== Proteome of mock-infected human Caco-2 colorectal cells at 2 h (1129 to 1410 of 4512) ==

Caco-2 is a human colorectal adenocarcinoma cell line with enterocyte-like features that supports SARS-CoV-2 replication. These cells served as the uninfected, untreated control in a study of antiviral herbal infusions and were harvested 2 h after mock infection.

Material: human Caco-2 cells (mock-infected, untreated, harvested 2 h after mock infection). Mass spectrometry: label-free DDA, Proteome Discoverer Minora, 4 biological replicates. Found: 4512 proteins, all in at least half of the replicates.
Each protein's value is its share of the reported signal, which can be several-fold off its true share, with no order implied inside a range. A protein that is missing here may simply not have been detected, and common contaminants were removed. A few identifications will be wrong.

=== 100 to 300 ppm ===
Angio-associated migratory cell protein (AAMP) [Q13685]; L-aminoadipate-semialdehyde dehydrogenase-phosphopantetheinyl transferase (AASDHPPT) [Q9NRN7]; Alpha-aminoadipic semialdehyde synthase, mitochondrial (AASS) [Q9UDR5]; ATP-binding cassette sub-family D member 3 (ABCD3) [P28288]; Palmitoyl-protein thioesterase ABHD10, mitochondrial (ABHD10) [Q9NUJ1]; Cytosolic acyl coenzyme A thioester hydrolase (ACOT7) [O00154]; Acetyl-coenzyme A synthetase, cytoplasmic (ACSS2) [Q9NR19]; Actin-like protein 6A (ACTL6A) [O96019]; Alpha-centractin (ACTR1A) [P61163]; Gamma-adducin (ADD3) [Q9UEY8]; Proteasomal ubiquitin receptor ADRM1 (ADRM1) [Q16186]; Guanidino acid hydrolase, mitochondrial (AGMAT) [Q9BSE5]; AH receptor-interacting protein (AIP) [O00170]; Apolipoprotein E (APOE) [P02649]; Rho GTPase-activating protein 1 (ARHGAP1) [Q07960]; Actin-related protein 2/3 complex subunit 3 (ARPC3) [O15145]; Atlastin-3 (ATL3) [Q6DD88].
Plasma membrane calcium-transporting ATPase 1 (ATP2B1) [P20020]; ATP synthase F(0) complex subunit e, mitochondrial (ATP5ME) [P56385]; ATP synthase peripheral stalk subunit F6, mitochondrial (ATP5PF) [P18859]; Ataxin-10 (ATXN10) [Q9UBB4]; BRCA2 and CDKN1A-interacting protein (BCCIP) [Q9P287]; BolA-like protein 2 (BOLA2) [Q9H3K6]; Ribosome biogenesis protein BRX1 homolog (BRIX1) [Q8TDN6]; Bystin (BYSL) [Q13895]; Calcium/calmodulin-dependent protein kinase type II subunit delta (CAMK2D) [Q13557]; F-actin-capping protein subunit alpha-1 (CAPZA1) [P52907]; Cysteine--tRNA ligase, cytoplasmic (CARS1) [P49589]; Chromobox protein homolog 5 (CBX5) [P45973]; PAT complex subunit CCDC47 (CCDC47) [Q96A33]; Hsp90 co-chaperone Cdc37 (CDC37) [Q16543]; Anamorsin (CIAPIN1) [Q6FI81]; Cold-inducible RNA-binding protein (CIRBP) [Q14011]; Chloride intracellular channel protein 4 (CLIC4) [Q9Y696].
ATP-dependent clpX-like chaperone, mitochondrial (CLPX) [O76031]; Clathrin light chain B (CLTB) [P09497]; UMP-CMP kinase (CMPK1) [P30085]; Procollagen galactosyltransferase 1 (COLGALT1) [Q8NBJ5]; Catechol O-methyltransferase (COMT) [P21964]; COP9 signalosome complex subunit 2 (COPS2) [P61201]; COP9 signalosome complex subunit 6 (COPS6) [Q7L5N1]; Coatomer subunit zeta-1 (COPZ1) [P61923]; Cytochrome c oxidase subunit 6C (COX6C) [P09669]; Cleavage and polyadenylation specificity factor subunit 1 (CPSF1) [Q10570]; Cleavage and polyadenylation specificity factor subunit 3 (CPSF3) [Q9UKF6]; Cleavage and polyadenylation specificity factor subunit 6 (CPSF6) [Q16630]; Cleavage and polyadenylation specificity factor subunit 7 (CPSF7) [Q8N684]; Carnitine O-palmitoyltransferase 2, mitochondrial (CPT2) [P23786]; Crk-like protein (CRKL) [P46109]; Cysteine and glycine-rich protein 1 (CSRP1) [P21291]; Cleavage stimulation factor subunit 3 (CSTF3) [Q12996].
Cullin-5 (CUL5) [Q93034]; Lanosterol 14-alpha demethylase (CYP51A1) [Q16850]; DAZ-associated protein 1 (DAZAP1) [Q96EP5]; dCTP pyrophosphatase 1 (DCTPP1) [Q9H773]; Putative hydrolase DDAH2 (DDAH2) [O95865]; Probable ATP-dependent RNA helicase DDX10 (DDX10) [Q13206]; ATP-dependent RNA helicase DDX54 (DDX54) [Q8TDD1]; Probable ATP-dependent RNA helicase DDX56 (DDX56) [Q9NY93]; Density-regulated protein (DENR) [O43583]; Dihydrofolate reductase (DHFR) [P00374]; Dynein axonemal assembly factor 5 (DNAAF5) [Q86Y56]; DNA (cytosine-5)-methyltransferase 1 (DNMT1) [P26358]; Desmoglein-2 (DSG2) [Q14126]; Thymidylate kinase (DTYMK) [P23919]; Dual specificity protein phosphatase 3 (DUSP3) [P51452]; Deoxyuridine 5'-triphosphate nucleotidohydrolase, mitochondrial (DUT) [P33316]; Cytoplasmic dynein 1 intermediate chain 2 (DYNC1I2) [Q13409].
Delta(3,5)-Delta(2,4)-dienoyl-CoA isomerase, mitochondrial (ECH1) [Q13011]; Eukaryotic translation initiation factor 3 subunit K (EIF3K) [Q9UBQ5]; Eukaryotic translation initiation factor 3 subunit M (EIF3M) [Q7L2H7]; Eukaryotic initiation factor 4A-II (EIF4A2) [Q14240]; Epidermal growth factor receptor kinase substrate 8-like protein 2 (EPS8L2) [Q9H6S3]; Endoplasmic reticulum aminopeptidase 1 (ERAP1) [Q9NZ08]; Endoplasmic reticulum-Golgi intermediate compartment protein 1 (ERGIC1) [Q969X5]; RNA-binding protein EWS (EWSR1) [Q01844]; Protein FAM50A (FAM50A) [Q14320]; Protein FAM98B (FAM98B) [Q52LJ0]; F-box only protein 2 (FBXO2) [Q9UK22]; Peptidyl-prolyl cis-trans isomerase FKBP11 (FKBP11) [Q9NYL4]; Peptidyl-prolyl cis-trans isomerase FKBP1A (FKBP1A) [P62942]; Galactokinase (GALK1) [P51570]; ATPase GET3 (GET3) [O43681]; Gamma-glutamylcyclotransferase (GGCT) [O75223]; Growth hormone-inducible transmembrane protein (GHITM) [Q9H3K2].
Guanine nucleotide-binding protein G(I)/G(S)/G(T) subunit beta-2 (GNB2) [P62879]; Growth factor receptor-bound protein 2 (GRB2) [P62993]; Histone H2A type 2-B (H2AC21) [Q8IUE6]; Histone acetyltransferase type B catalytic subunit (HAT1) [O14929]; Haloacid dehalogenase-like hydrolase domain-containing protein 3 (HDHD3) [Q9BSH5]; Heme-binding protein 1 (HEBP1) [Q9NRV9]; 3-hydroxyisobutyrate dehydrogenase, mitochondrial (HIBADH) [P31937]; Porphobilinogen deaminase (HMBS) [P08397]; High mobility group protein B3 (HMGB3) [O15347]; Heat shock 70 kDa protein 4L (HSPA4L) [O95757]; Protein HTATIP2 (HTATIP2) [Q9BUP3]; Isocitrate dehydrogenase [NADP], mitochondrial (IDH2) [P48735]; Isopentenyl-diphosphate Delta-isomerase 1 (IDI1) [Q13907]; Protein Red (IK) [Q13123]; Importin-9 (IPO9) [Q96P70]; Isochorismatase domain-containing protein 1 (ISOC1) [Q96CN7]; IST1 homolog (IST1) [P53990].
Endoribonuclease LACTB2 (LACTB2) [Q53H82]; Lysosome-associated membrane glycoprotein 1 (LAMP1) [P11279]; Protein ERGIC-53 (LMAN1) [P49257]; Lipopolysaccharide-responsive and beige-like anchor protein (LRBA) [P50851]; Low-density lipoprotein receptor-related protein 2 (LRP2) [P98164]; Alpha-2-macroglobulin receptor-associated protein (LRPAP1) [P30533]; Protein LSM14 homolog B (LSM14B) [Q9BX40]; Protein mago nashi homolog (MAGOH) [P61326]; MARCKS-related protein (MARCKSL1) [P49006]; Methionine aminopeptidase 1 (METAP1) [P53582]; Protein MIX23 (MIX23) [Q4VC31]; Malectin (MLEC) [Q14165]; Large ribosomal subunit protein uL15m (MRPL15) [Q9P015]; Large ribosomal subunit protein mL37 (MRPL37) [Q9BZE1]; Large ribosomal subunit protein mL39 (MRPL39) [Q9NYK5]; Small ribosomal subunit protein uS5m (MRPS5) [P82675]; Small ribosomal subunit protein uS7m (MRPS7) [Q9Y2R9].
Metastasis-associated protein MTA2 (MTA2) [O94776]; Myeloid-derived growth factor (MYDGF) [Q969H8]; MYG1 exonuclease (MYG1) [Q9HB07]; N-alpha-acetyltransferase 10 (NAA10) [P41227]; N-alpha-acetyltransferase 50 (NAA50) [Q9GZZ1]; Alpha-soluble NSF attachment protein (NAPA) [P54920]; Condensin complex subunit 2 (NCAPH) [Q15003]; BOS complex subunit NCLN (NCLN) [Q969V3]; Protein NDRG3 (NDRG3) [Q9UGV2]; NADH dehydrogenase [ubiquinone] flavoprotein 1, mitochondrial (NDUFV1) [P49821]; Negative elongation factor A (NELFA) [Q9H3P2]; Cysteine desulfurase (NFS1) [Q9Y697]; NACHT, LRR and PYD domains-containing protein 2 (NLRP2) [Q9NX02]; Nucleolar complex protein 2 homolog (NOC2L) [Q9Y3T9]; NPC intracellular cholesterol transporter 2 (NPC2) [P61916]; Sterol-4-alpha-carboxylate 3-dehydrogenase, decarboxylating (NSDHL) [Q15738]; Vesicle-fusing ATPase (NSF) [P46459].
Nuclear pore complex protein Nup133 (NUP133) [Q8WUM0]; Nucleoporin NUP188 (NUP188) [Q5SRE5]; Nuclear pore complex protein Nup214 (NUP214) [P35658]; Nucleoporin Nup37 (NUP37) [Q8NFH4]; Nuclear pore complex protein Nup50 (NUP50) [Q9UKX7]; Nucleoredoxin (NXN) [Q6DKJ4]; Prolyl 4-hydroxylase subunit alpha-1 (P4HA1) [P13674]; Polyadenylate-binding protein 2 (PABPN1) [Q86U42]; Platelet-activating factor acetylhydrolase IB subunit alpha2 (PAFAH1B2) [P68402]; Platelet-activating factor acetylhydrolase IB subunit alpha1 (PAFAH1B3) [Q15102]; Propionyl-CoA carboxylase alpha chain, mitochondrial (PCCA) [P05165]; Propionyl-CoA carboxylase beta chain, mitochondrial (PCCB) [P05166]; PEST proteolytic signal-containing nuclear protein (PCNP) [Q8WW12]; Pyruvate dehydrogenase protein X component, mitochondrial (PDHX) [O00330]; Protein disulfide-isomerase A5 (PDIA5) [Q14554]; Sister chromatid cohesion protein PDS5 homolog A (PDS5A) [Q29RF7]; Xaa-Pro dipeptidase (PEPD) [P12955].
Prefoldin subunit 5 (PFDN5) [Q99471]; 6-phosphogluconolactonase (PGLS) [O95336]; Phosphatidylinositol transfer protein alpha isoform (PITPNA) [Q00169]; Phosphatidylinositol transfer protein beta isoform (PITPNB) [P48739]; Presequence protease, mitochondrial (PITRM1) [Q5JRX3]; Plastin-1 (PLS1) [Q14651]; Inorganic pyrophosphatase 2, mitochondrial (PPA2) [Q9H2U2]; Periplakin (PPL) [O60437]; Serine/threonine-protein phosphatase PP1-alpha catalytic subunit (PPP1CA) [P62136]; Serine/threonine-protein phosphatase 2A 55 kDa regulatory subunit B alpha isoform (PPP2R2A) [P63151]; 5'-AMP-activated protein kinase subunit gamma-1 (PRKAG1) [P54619]; cAMP-dependent protein kinase type II-alpha regulatory subunit (PRKAR2A) [P13861]; Prominin-1 (PROM1) [O43490]; U4/U6 small nuclear ribonucleoprotein Prp4 (PRPF4) [O43172]; Protein PRRC1 (PRRC1) [Q96M27]; Peroxiredoxin-like 2A (PRXL2A) [Q9BRX8]; Serine/threonine-protein phosphatase 2A activator (PTPA) [Q15257].
Pumilio homolog 3 (PUM3) [Q15397]; Periodic tryptophan protein 2 homolog (PWP2) [Q15269]; Pyrroline-5-carboxylate reductase 2 (PYCR2) [Q96C36]; Ras-related protein Rab-1B (RAB1B) [Q9H0U4]; Rab-like protein 6 (RABL6) [Q3YEC7]; Double-strand-break repair protein rad21 homolog (RAD21) [O60216]; Histone-binding protein RBBP7 (RBBP7) [Q16576]; RNA-binding protein 28 (RBM28) [Q9NW13]; Retinol dehydrogenase 11 (RDH11) [Q8TC12]; Receptor expression-enhancing protein 5 (REEP5) [Q00765]; Receptor expression-enhancing protein 6 (REEP6) [Q96HR9]; Oligoribonuclease, mitochondrial (REXO2) [Q9Y3B8]; Replication factor C subunit 2 (RFC2) [P35250]; Telomere-associated protein RIF1 (RIF1) [Q5UIP0]; RNA-binding protein with serine-rich domain 1 (RNPS1) [Q15287]; Ribosomal RNA processing protein 1 homolog B (RRP1B) [Q14684]; Ribosome biogenesis regulatory protein homolog (RRS1) [Q15050].
Protein S100-A11 (S100A11) [P31949]; U4/U6.U5 tri-snRNP-associated protein 1 (SART1) [O43290]; Sec1 family domain-containing protein 1 (SCFD1) [Q8WVM8]; Sterol carrier protein 2 (SCP2) [P22307]; Succinate dehydrogenase [ubiquinone] iron-sulfur subunit, mitochondrial (SDHB) [P21912]; SEC23-interacting protein (SEC23IP) [Q9Y6Y8]; Protein transport protein Sec24A (SEC24A) [O95486]; Septin-11 (SEPTIN11) [Q9NVA2]; Splicing factor 3B subunit 6 (SF3B6) [Q9Y3B4]; Sphingosine-1-phosphate lyase 1 (SGPL1) [O95470]; Small glutamine-rich tetratricopeptide repeat-containing protein alpha (SGTA) [O43765]; Endophilin-A2 (SH3GL1) [Q99961]; Shootin-1 (SHTN1) [A0MZ66]; Mitochondrial 2-oxoglutarate/malate carrier protein (SLC25A11) [Q02978]; Mitochondrial adenyl nucleotide antiporter SLC25A24 (SLC25A24) [Q6NUK1]; Long-chain fatty acid transport protein 2 (SLC27A2) [O14975]; SWI/SNF-related matrix-associated actin-dependent regulator of chromatin subfamily A member 4 (SMARCA4) [P51532].
Spermine synthase (SMS) [P52788]; WD40 repeat-containing protein SMU1 (SMU1) [Q2TAY7]; U5 small nuclear ribonucleoprotein 40 kDa protein (SNRNP40) [Q96DI7]; Small nuclear ribonucleoprotein E (SNRPE) [P62304]; Small nuclear ribonucleoprotein G (SNRPG) [P62308]; Sorting nexin-5 (SNX5) [Q9Y5X3]; Protein SPT2 homolog (SPTY2D1) [Q68D10]; Sulfide:quinone oxidoreductase, mitochondrial (SQOR) [Q9Y6N5]; Sorcin (SRI) [P30626]; Spermidine synthase (SRM) [P19623]; Serine/arginine-rich splicing factor 10 (SRSF10) [O75494]; Translocon-associated protein subunit alpha (SSR1) [P43307]; Transcription elongation factor SPT5 (SUPT5H) [O00267]; ATP-dependent RNA helicase SUPV3L1, mitochondrial (SUPV3L1) [Q8IYB8]; Synapse-associated protein 1 (SYAP1) [Q96A49]; FAST kinase domain-containing protein 4 (TBRG4) [Q969Z0]; Transcription elongation factor A protein 1 (TCEA1) [P23193].
Testis-expressed protein 10 (TEX10) [Q9NXF1]; Thimet oligopeptidase (THOP1) [P52888]; Mitochondrial import inner membrane translocase subunit Tim13 (TIMM13) [Q9Y5L4]; Mitochondrial import inner membrane translocase subunit TIM50 (TIMM50) [Q3ZCQ8]; TIP41-like protein (TIPRL) [O75663]; Transmembrane 9 superfamily member 2 (TM9SF2) [Q99805]; Transmembrane emp24 domain-containing protein 2 (TMED2) [Q15363]; Transmembrane emp24 domain-containing protein 7 (TMED7) [Q9Y3B3]; Transmembrane emp24 domain-containing protein 9 (TMED9) [Q9BVK6]; Mitochondrial import receptor subunit TOM22 homolog (TOMM22) [Q9NS69]; Mitochondrial import receptor subunit TOM5 homolog (TOMM5) [Q8N4H5]; Pachytene checkpoint protein 2 homolog (TRIP13) [Q15645]; Multifunctional methyltransferase subunit TRM112-like protein (TRMT112) [Q9UI30]; Tetratricopeptide repeat protein 1 (TTC1) [Q99614]; Thioredoxin-like protein 1 (TXNL1) [O43396]; Ubiquitin-like modifier-activating enzyme 6 (UBA6) [A0AVT1]; Ubiquitin-conjugating enzyme E2 Z (UBE2Z) [Q9H832].
Ubiquitin carboxyl-terminal hydrolase isozyme L3 (UCHL3) [P15374]; Ubiquitin-fold modifier 1 (UFM1) [P61960]; Ubiquitin carboxyl-terminal hydrolase 10 (USP10) [Q14694]; Ubiquitin carboxyl-terminal hydrolase 39 (USP39) [Q53GS9]; Prefoldin subunit 3 (VBP1) [P61758]; Serine/threonine-protein kinase VRK1 (VRK1) [Q99986]; Vacuolar protein sorting-associated protein VTA1 homolog (VTA1) [Q9NP79]; WW domain-binding protein 11 (WBP11) [Q9Y2W2]; WD repeat and FYVE domain-containing protein 1 (WDFY1) [Q8IWB7]; Ribosome biogenesis protein WDR12 (WDR12) [Q9GZL7]; WD repeat-containing protein 3 (WDR3) [Q9UNX4]; WD repeat-containing protein 43 (WDR43) [Q15061]; Transcriptional coactivator YAP1 (YAP1) [P46937]; Y-box-binding protein 3 (YBX3) [P16989]; Zinc finger RNA-binding protein (ZFR) [Q96KR1]; Zinc finger protein ZPR1 (ZPR1) [O75312]; Zyxin (ZYX) [Q15942].

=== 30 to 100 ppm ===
3-ketoacyl-CoA thiolase, peroxisomal (ACAA1) [P09110]; Afadin (AFDN) [P55196]; AP-2 complex subunit mu (AP2M1) [Q96CW1]; ADP-ribosylation factor GTPase-activating protein 1 (ARFGAP1) [Q8N6T3]; CDGSH iron-sulfur domain-containing protein 1 (CISD1) [Q9NZ45]; Cellular retinoic acid-binding protein 1 (CRABP1) [P29762]; ATP-dependent RNA helicase DDX50 (DDX50) [Q9BQ39]; Golgi-specific brefeldin A-resistance guanine nucleotide exchange factor 1 (GBF1) [Q92538]; Guanine nucleotide-binding protein G(I)/G(S)/G(T) subunit beta-1 (GNB1) [P62873]; Heme oxygenase 2 (HMOX2) [P30519]; Heterogeneous nuclear ribonucleoprotein H2 (HNRNPH2) [P55795]; 2-hydroxyacyl-CoA lyase 2 (ILVBL) [A1L0T0]; Luc7-like protein 3 (LUC7L3) [O95232]; Cation-dependent mannose-6-phosphate receptor (M6PR) [P20645]; Mesencephalic astrocyte-derived neurotrophic factor (MANF) [P55145]; Large ribosomal subunit protein uL1m (MRPL1) [Q9BYD6]; Small ribosomal subunit protein mS31 (MRPS31) [Q92665]; Small ribosomal subunit protein uS9m (MRPS9) [P82933].
Microtubule-associated tumor suppressor 1 (MTUS1) [Q9ULD2]; Nucleobindin-1 (NUCB1) [Q02818]; Interferon-inducible double-stranded RNA-dependent protein kinase activator A (PRKRA) [O75569]; U4/U6 small nuclear ribonucleoprotein Prp3 (PRPF3) [O43395]; Ras-related C3 botulinum toxin substrate 1 (RAC1) [P63000]; Lysosome membrane protein 2 (SCARB2) [Q14108]; Protein SEC13 homolog (SEC13) [P55735]; Translocon-associated protein subunit delta (SSR4) [P51571]; Splicing factor U2AF 35 kDa subunit (U2AF1) [Q01081].